Daphnia magna EOG090X093U, EOG090X093U

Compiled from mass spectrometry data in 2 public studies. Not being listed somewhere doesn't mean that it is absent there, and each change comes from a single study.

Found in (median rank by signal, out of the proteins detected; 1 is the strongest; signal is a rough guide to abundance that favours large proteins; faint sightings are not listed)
• whole body	rank 870 of 4400 (1 study)
• gut	rank 1600 of 5000 (1 study)
• whole organism	rank 1100 of 2300 (1 study)